# Arabidopsis thaliana lon1-1 mutant versus wild-type Col-0 dark-grown seedlings (1 to 281 of 562)

Lon1 is an ATP-dependent protease that removes damaged or unneeded proteins inside mitochondria and chloroplasts. The lon1-1 mutant grows slowly after germination, has abnormal mitochondria and reduced respiration. Whole 8-day-old seedlings of the mutant and of wild-type Col-0 were grown in darkness on plates, and their total protein was compared.

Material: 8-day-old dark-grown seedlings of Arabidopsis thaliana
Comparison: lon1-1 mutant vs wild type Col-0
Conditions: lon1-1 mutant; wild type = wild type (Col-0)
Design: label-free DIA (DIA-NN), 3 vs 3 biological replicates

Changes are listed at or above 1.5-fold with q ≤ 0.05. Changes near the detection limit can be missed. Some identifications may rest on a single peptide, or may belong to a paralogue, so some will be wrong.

Of 4851 proteins compared, 326 were higher and 236 lower in “lon1-1 mutant” than in “wild type”.

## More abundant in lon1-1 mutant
HSP23.6/HSP23.5, 23.6 kDa heat shock protein, mitochondrial	27×
SDH7B, Succinate dehydrogenase subunit 7B, mitochondrial	11×
At2g47780, REF/SRPP-like protein At2g47780	10×
UGT74E1/UGT74E2, UDP-glycosyltransferase 74E1	9.7×
SDHAF2, Succinate dehydrogenase assembly factor 2, mitochondrial	8.8×
ABCI1, ABC transporter I family member 1	8.4×
At2g21290, Small ribosomal subunit protein bTHXm	8.2×
GSTU20/GSTU25/GSTU24/…, Glutathione S-transferase U20	7.2×
JAL42/JAL41, Jacalin-related lectin 42	7.1×
PELPK1, Protein PELPK1	7.1×
UGT73C5, UDP-glycosyltransferase 73C5	6.8×
At2g39790, Uncharacterized protein At2g39790, mitochondrial	6.8×
At3g60980, Pentatricopeptide repeat-containing protein At3g60980, mitochondrial	5.8×
ADK, Adenylate kinase 1, chloroplastic	5.7×
SOT12/SOT15/STO9/…, Cytosolic sulfotransferase 12	4.9×
At5g22810, GDSL esterase/lipase At5g22810	4.5×
UGT73B4/UGT73B5, UDP-glycosyltransferase 73B4	4.5×
At3g28600, AAA-ATPase At3g28600	4.5×
CYP708A2, Cytochrome P450 708A2	4.4×
SAG21, Protein SENESCENCE-ASSOCIATED GENE 21, mitochondrial	4.3×
At4g38150, Pentatricopeptide repeat-containing protein At4g38150	4.1×
MORF1, Multiple organellar RNA editing factor 1, mitochondrial	4.1×
ICL, Isocitrate lyase	3.9×
WHY2, Single-stranded DNA-binding protein WHY2, mitochondrial	3.9×
PAB1/PAB2, Proteasome subunit alpha type-2-A	3.8×
AOX1C/AOX1B/AOX1A, Ubiquinol oxidase 1c, mitochondrial	3.8×
LIP1, Small GTPase LIP1	3.7×
At2g39795, Uncharacterized protein At2g39795, mitochondrial	3.7×
RPL39A, Large ribosomal subunit protein eL39z/eL39x	3.5×
SDH2-3, Succinate dehydrogenase [ubiquinone] iron-sulfur subunit 3, mitochondrial	3.5×
PV42A, SNF1-related protein kinase regulatory subunit gamma-like PV42a	3.4×
AT2S1, 2S seed storage protein 1	3.4×
BAHD1, BAHD acyltransferase At5g47980	3.3×
AHB1, Anaerobic nitrite reductase AHB1	3.3×
MLS, Malate synthase	3.2×
ICP55, Intermediate cleaving peptidase 55, mitochondrial	3.1×
FIB2/FIB1, rRNA 2'-O-methyltransferase fibrillarin 2	3×
GK3, Guanylate kinase 3, chloroplastic	3×
At5g44550, CASP-like protein 1B1	3×
OM64, Outer envelope protein 64, mitochondrial	3×
RH53/RH9, DEAD-box ATP-dependent RNA helicase 53, mitochondrial	3×
TGG3/TGG2, Putative myrosinase 3	3×
At4g11060, Single-stranded DNA-binding protein, mitochondrial	3×
THAS1, Thalianol synthase 1	3×
PCMP-H38, Pentatricopeptide repeat-containing protein At5g48910	2.9×
PXMT1, Paraxanthine methyltransferase 1	2.9×
APA3, Aspartic proteinase A3	2.8×
RPP1B, Large ribosomal subunit protein P1z	2.8×
HCC2, Protein SCO1 homolog 2, mitochondrial	2.8×
CYP71A16, Cytochrome P450 71A16	2.8×
matK, Maturase K	2.8×
ADH1, Alcohol dehydrogenase class-P	2.8×
TIP3-1, Aquaporin TIP3-1	2.8×
FACE2, CAAX prenyl protease 2	2.8×
OEP162, Outer envelope pore protein 16-2, chloroplastic	2.7×
GRP23, Pentatricopeptide repeat-containing protein At1g10270	2.7×
At5g12100, Pentatricopeptide repeat-containing protein At5g12100, mitochondrial	2.7×
At1g02270, Uncharacterized calcium-binding protein At1g02270	2.7×
PUB11, U-box domain-containing protein 11	2.7×
At1g48650, DExH-box ATP-dependent RNA helicase DExH3	2.7×
ISU1/ISU2, Iron-sulfur cluster assembly protein 1	2.7×
CYP705A1/CYP705A12/CYP705A5, Cytochrome P450 705A1	2.7×
At2g18520, Pentatricopeptide repeat-containing protein At2g18520, mitochondrial	2.7×
RPS15AE, Small ribosomal subunit protein uS8my	2.6×
ERD2B, ER lumen protein-retaining receptor B	2.6×
At5g39840, DExH-box ATP-dependent RNA helicase DExH18, mitochondrial	2.6×
At1g02370, Pentatricopeptide repeat-containing protein At1g02370, mitochondrial	2.6×
PER1/PER3/PER64/…, 1-Cys peroxiredoxin PER1	2.6×
ASP3/ASP2/ASP4, Aspartate aminotransferase 3, chloroplastic	2.6×
MORF8, Multiple organellar RNA editing factor 8, chloroplastic/mitochondrial	2.6×
COX15, Heme A synthase COX15	2.6×
At1g22800, Putative methyltransferase At1g22800, mitochondrial	2.5×
At3g02650, Small ribosomal subunit protein mS80 (rPPR6)	2.5×
LEA29, Late embryogenesis abundant protein 29	2.5×
MICU, Calcium uptake protein, mitochondrial	2.5×
LTP7, Non-specific lipid-transfer protein 7	2.5×
SDR4/SDR3a/SDR3c, Short-chain dehydrogenase reductase 4	2.5×
GFA2, Chaperone protein dnaJ GFA2, mitochondrial	2.5×
At2g03690, Ubiquinone biosynthesis protein COQ4 homolog, mitochondrial	2.5×
At3g01570, Oleosin 5	2.4×
LOH1, Ceramide synthase LOH1	2.4×
At3g10130, Heme-binding-like protein At3g10130, chloroplastic	2.4×
At4g01990, Pentatricopeptide repeat-containing protein At4g01990, mitochondrial	2.4×
At4g31810, Small ribosomal subunit protein mS47	2.4×
DTX19, Protein DETOXIFICATION 19	2.4×
At5g14450, GDSL esterase/lipase At5g14450	2.4×
ALMT5, Aluminum-activated malate transporter 5	2.4×
FER2, Ferritin-2, chloroplastic	2.4×
PPR336, Small ribosomal subunit protein mS86 (rPPR1)	2.4×
CYP81F4, Cytochrome P450 81F4	2.4×
SDH7A, Succinate dehydrogenase subunit 7A, mitochondrial	2.4×
At4g36680, Small ribosomal subunit protein mL103 (rPPR7)	2.4×
At4g35850, Pentatricopeptide repeat-containing protein At4g35850, mitochondrial	2.4×
RBG3, Glycine-rich RNA-binding protein 3, mitochondrial	2.4×
ADG2/APL2/APL3/…, Glucose-1-phosphate adenylyltransferase large subunit 1, chloroplastic	2.4×
RBG4, Glycine-rich RNA-binding protein 4, mitochondrial	2.3×
LSM3B/LSM3A, Sm-like protein LSM3B	2.3×
At5g28460/At3g61520, Pentatricopeptide repeat-containing protein At5g28460	2.3×
GDPDL6, Glycerophosphodiester phosphodiesterase GDPDL6	2.3×
COP1, E3 ubiquitin-protein ligase COP1	2.3×
PGIP1, Polygalacturonase inhibitor 1	2.3×
At1g19525, Pentatricopeptide repeat-containing protein At1g19525	2.3×
ATTI7, Defensin-like protein 192	2.3×
AAE15/AAE16, Long-chain-fatty-acid--[acyl-carrier-protein] ligase AEE15, chloroplastic	2.3×
GAPC1/GAPCP2/GAPC2/…, Glyceraldehyde-3-phosphate dehydrogenase GAPC1, cytosolic	2.3×
XERO1, Dehydrin Xero 1	2.3×
M17, Late embryogenesis abundant protein M17	2.3×
F6'H1, Feruloyl CoA ortho-hydroxylase 1	2.3×
PNP2, Polyribonucleotide nucleotidyltransferase 2, mitochondrial	2.3×
At5g44440, Berberine bridge enzyme-like 28	2.3×
EMB1796, Pentatricopeptide repeat-containing protein At3g49240, mitochondrial	2.2×
CYP705A20, Cytochrome P450 705A20	2.2×
RPL3B, Large ribosomal subunit protein uL3m	2.2×
SCP2, Sterol carrier protein 2	2.2×
ORRM2, Organelle RRM domain-containing protein 2, mitochondrial	2.2×
At3g49725, GTP-binding protein At3g49725, chloroplastic	2.2×
At5g15980, Small ribosomal subunit protein mS81 (rPPR8)	2.2×
CRC, 12S seed storage protein CRC	2.2×
At4g25140, Oleosin 18.5 kDa	2.2×
PNM1, Small ribosomal subunit protein mL104 (rPPR9)	2.2×
NFYB1, Nuclear transcription factor Y subunit B-1	2.1×
RBG2, Glycine-rich RNA-binding protein 2, mitochondrial	2.1×
ACX2, Acyl-coenzyme A oxidase 2, peroxisomal	2.1×
VDAC3/VDAC1, Mitochondrial outer membrane protein porin 3	2.1×
At5g40420, Oleosin 21.2 kDa	2.1×
RUG3, RCC1 domain-containing protein RUG3, mitochondrial	2.1×
CCME, Cytochrome c-type biogenesis protein CcmE homolog, mitochondrial	2.1×
CEP3, KDEL-tailed cysteine endopeptidase CEP3	2.1×
RPL24B/RPL24A, Large ribosomal subunit protein eL24y	2.1×
RPL39B, Large ribosomal subunit protein eL39y	2.1×

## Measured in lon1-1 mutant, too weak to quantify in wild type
MCU6, Chloroplastic calcium uniporter protein	3/3 replicates
PSBT, Photosystem II 5 kDa protein, chloroplastic	3/3 replicates
At3g48250, Pentatricopeptide repeat-containing protein At3g48250, chloroplastic	3/3 replicates
ERG, GTP-binding protein ERG	3/3 replicates
CHS, Chalcone synthase	3/3 replicates
DEGP14, Putative protease Do-like 14	3/3 replicates
At1g20300, Pentatricopeptide repeat-containing protein At1g20300, mitochondrial	3/3 replicates
CYP71A12, Cytochrome P450 71A12	3/3 replicates
At1g67620, Protein Iojap-related, mitochondrial	3/3 replicates
HSP26.5, 26.5 kDa heat shock protein, mitochondrial	3/3 replicates
PLP2, Patatin-like protein 2	3/3 replicates
DTX30, Protein DETOXIFICATION 30	3/3 replicates
psbA, Photosystem II protein D1	3/3 replicates
ATXR4, Histone-lysine N-methyltransferase ATXR4	3/3 replicates
At5g48970, Mitochondrial thiamine diphosphate carrier 2	3/3 replicates
PSI3, Protein PSK SIMULATOR 3	3/3 replicates
CSI3, Protein CELLULOSE SYNTHASE INTERACTIVE 3	3/3 replicates
RPP2C, Large ribosomal subunit protein P2x	3/3 replicates
At3g55350, Protein ALP1-like	3/3 replicates
At1g09380, WAT1-related protein At1g09380	3/3 replicates
At4g31010, CRS2-associated factor 1, mitochondrial	3/3 replicates
RLT2, Homeobox-DDT domain protein RLT2	3/3 replicates

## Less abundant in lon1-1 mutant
CWINV6, Beta-fructofuranosidase, insoluble isoenzyme CWINV6	7.3×
At2g33220/MEE4, NADH dehydrogenase [ubiquinone] 1 alpha subcomplex subunit 13-B	6.8×
PER59, Peroxidase 59	5.7×
ACBP3, Acyl-CoA-binding domain-containing protein 3	5.6×
At3g51950, Zinc finger CCCH domain-containing protein 46	5.5×
BGLU26/BGLU18/BGLU21/…, Beta-glucosidase 26, peroxisomal	5.3×
TIP4-1, Aquaporin TIP4-1	5.2×
At3g18410/At1g49140, NADH dehydrogenase [ubiquinone] 1 beta subcomplex subunit 10-B	4.7×
TIP2-3, Aquaporin TIP2-3	4.4×
At4g14096, F-box/LRR-repeat protein At4g14096	4.2×
CBP60C/CBP60B, Calmodulin-binding protein 60 C	4.2×
NPSN12/NPSN13, Novel plant SNARE 12	4.2×
At1g80180, MAPK kinase substrate protein At1g80180	4×
KCS3/KCS12, 3-ketoacyl-CoA synthase 3	3.7×
At3g08610, NADH dehydrogenase [ubiquinone] 1 alpha subcomplex subunit 1	3.6×
GASA2, Gibberellin-regulated protein 2	3.4×
LIR1, Light-regulated protein 1, chloroplastic	3.4×
BIA1, BAHD acyltransferase BIA1	3.4×
EXPB3, Expansin-B3	3.4×
psbN, Protein PsbN	3.3×
LON1, Lon protease homolog 1, mitochondrial	3.1×
At5g47570, NADH dehydrogenase [ubiquinone] 1 beta subcomplex subunit 8, mitochondrial	3×
DRMH1, Dormancy-associated protein homolog 1	3×
POL2A, DNA polymerase epsilon catalytic subunit A	3×
AT2S3/AT2S4, 2S seed storage protein 3	2.9×
KTI4, Kunitz trypsin inhibitor 4	2.8×
At1g76200, NADH dehydrogenase [ubiquinone] 1 beta subcomplex subunit 2	2.8×
LTPG33, Non-specific lipid transfer protein GPI-anchored 33	2.8×
OEP7, Outer envelope membrane protein 7	2.7×
FPP1, Filament-like plant protein 1	2.7×
DCR, BAHD acyltransferase DCR	2.7×
At2g02510, NADH dehydrogenase [ubiquinone] 1 beta subcomplex subunit 3-A	2.7×
BGAL6/BGAL2/BGAL12/…, Beta-galactosidase 6	2.7×
LAX1, Auxin transporter-like protein 1	2.7×
PMEI3, Pectinesterase inhibitor 3	2.7×
PUP18, Probable purine permease 18	2.6×
TCP14, Transcription factor TCP14	2.6×
KIWI, RNA polymerase II transcriptional coactivator KIWI	2.5×
RH13, DEAD-box ATP-dependent RNA helicase 13	2.5×
WDL1, Protein WVD2-like 1	2.5×
PDLP5, Plasmodesmata-located protein 5	2.5×
ndhL, NAD(P)H-quinone oxidoreductase subunit L, chloroplastic	2.4×
SHR, Protein SHORT-ROOT	2.4×
CML19, Calcium-binding protein CML19	2.4×
CRK5/CRK6, CDPK-related kinase 5	2.4×
ND3, NADH-ubiquinone oxidoreductase chain 3	2.4×
GLIP7, GDSL esterase/lipase 7	2.4×
CDS5, Phosphatidate cytidylyltransferase 5, chloroplastic	2.4×
PIP2-1/PIP2-2/PIP2-4, Aquaporin PIP2-1	2.4×
HAM1, Histone acetyltransferase of the MYST family 1	2.3×
ND4, NADH-ubiquinone oxidoreductase chain 4	2.3×
SRFR1, Suppressor of RPS4-RLD 1	2.3×
SKIP31, F-box protein SKIP31	2.3×
AHL19, AT-hook motif nuclear-localized protein 19	2.3×
CYB561C, Probable transmembrane ascorbate ferrireductase 3	2.3×
FHA2, FHA domain-containing protein FHA2	2.3×
At3g05730, Defensin-like protein 205	2.2×
HMGB7, High mobility group B protein 7	2.2×
UCRY, Cytochrome b-c1 complex subunit 10, mitochondrial	2.2×
SUS5/SUS6, Sucrose synthase 5	2.2×
At3g03070, NADH dehydrogenase [ubiquinone] iron-sulfur protein 6, mitochondrial	2.2×
ACL5, Thermospermine synthase ACAULIS5	2.2×
ASIL2, Trihelix transcription factor ASIL2	2.2×
At2g32040, Folate-biopterin transporter 1, chloroplastic	2.2×
At5g03700, PAN domain-containing protein At5g03700	2.2×
SMC4, Structural maintenance of chromosomes protein 4	2.2×
AHL5, AT-hook motif nuclear-localized protein 5	2.2×
LTPG7, Non-specific lipid transfer protein GPI-anchored 7	2.2×
GSL-OH, Probable 2-oxoacid dependent dioxygenase	2.1×
CGL160, Protein CONSERVED ONLY IN THE GREEN LINEAGE 160, chloroplastic	2.1×
RBL6, RHOMBOID-like protein 6, mitochondrial	2.1×
HMGB10, High mobility group B protein 10	2.1×
PCAP2, Plasma membrane-associated cation-binding protein 2	2.1×
DGD2, Digalactosyldiacylglycerol synthase 2, chloroplastic	2.1×
ICR2, Interactor of constitutive active ROPs 2, chloroplastic	2.1×
LWD2/LWD1, WD repeat-containing protein LWD2	2.1×
CURT1D, Protein CURVATURE THYLAKOID 1D, chloroplastic	2.1×
VSR7/VSR6, Vacuolar-sorting receptor 7	2.1×
At2g20360, NADH dehydrogenase [ubiquinone] 1 alpha subcomplex subunit 9, mitochondrial	2.1×
FSD1, Superoxide dismutase [Fe] 1, chloroplastic	2.1×
TIP1-1, Aquaporin TIP1-1	2.1×
AHL17, AT-hook motif nuclear-localized protein 17	2×
AHL22/AHL24, AT-hook motif nuclear-localized protein 22	2×
WDL2, Protein WVD2-like 2	2×
COR47/ERD14, Dehydrin COR47	2×
ndhU, NAD(P)H-quinone oxidoreductase subunit U, chloroplastic	2×
MED25, Mediator of RNA polymerase II transcription subunit 25	2×
ECP31, Late embryogenesis abundant protein 32	2×
ALIS1, ALA-interacting subunit 1	2×
CSP4/CSP2, Cold shock domain-containing protein 4	2×
WEB1, Protein WEAK CHLOROPLAST MOVEMENT UNDER BLUE LIGHT 1	2×
TIP2-2, Probable aquaporin TIP2-2	2×
CP12-2, Calvin cycle protein CP12-2, chloroplastic	2×
At5g55860, WEB family protein At5g55860	2×
At3g09470, UNC93-like protein 3	2×
STP1, Sugar transport protein 1	2×
HMA4, Putative cadmium/zinc-transporting ATPase HMA4	2×
At1g18250, Thaumatin-like protein	2×
RD21C, Probable cysteine protease RD21C	1.9×
CRWN1, Protein CROWDED NUCLEI 1	1.9×
VIP4, Protein LEO1 homolog	1.9×
UPM1, S-adenosyl-L-methionine-dependent uroporphyrinogen III methyltransferase, chloroplastic	1.9×
ND5, NADH-ubiquinone oxidoreductase chain 5	1.9×
At3g62790, NADH dehydrogenase [ubiquinone] iron-sulfur protein 5-B	1.9×
SRF3, Protein STRUBBELIG-RECEPTOR FAMILY 3	1.9×
clpP1, Chloroplastic ATP-dependent Clp protease proteolytic subunit 1	1.9×
SBT4.14, Subtilisin-like protease SBT4.14	1.9×
LARP6A, La-related protein 6A	1.9×
At1g49730, Probable receptor-like protein kinase At1g49730	1.9×
PIP2-3/PIP2-2/PIP2-1, Aquaporin PIP2-3	1.9×
CYTB5-C, Cytochrome B5 isoform C	1.9×
NPF6.3, Protein NRT1/ PTR FAMILY 6.3	1.9×
At1g08160, Uncharacterized protein At1g08160	1.9×
SYNC2, Asparagine--tRNA ligase, cytoplasmic 2	1.9×
EM6, Em-like protein GEA6	1.9×
At5g19230, Uncharacterized GPI-anchored protein At5g19230	1.9×
PMEI6, Pectinesterase inhibitor 6	1.9×
SUC2, Sucrose transport protein SUC2	1.9×
IQM1, IQ domain-containing protein IQM1	1.9×
VPS60-2/VPS60-1, Vacuolar protein sorting-associated protein 60.2	1.9×
CRWN4, Protein CROWDED NUCLEI 4	1.8×
MAX2, F-box protein MAX2	1.8×
BIM2, Transcription factor BIM2	1.8×
SFP1, Sugar transporter ERD6-like 17	1.8×
TRX5, Thioredoxin H5	1.8×
VAL1, B3 domain-containing transcription repressor VAL1	1.8×
SCE1, SUMO-conjugating enzyme SCE1	1.8×
PDF2.3, Defensin-like protein 1	1.8×
At2g02050, NADH dehydrogenase [ubiquinone] 1 beta subcomplex subunit 7	1.8×

LON1 itself is reduced about threefold in the mutant. The increases include mitochondrial small heat shock proteins, alternative oxidase, a UGT74E1/UGT74E2 glycosyltransferase and tau-class glutathione S-transferases, which together read as a mitochondrial stress response. Several NADH dehydrogenase (complex I) accessory subunits fall, while succinate dehydrogenase subunit 7B and its assembly factor SDHAF2 rise, pointing to a changed make-up of the respiratory chain.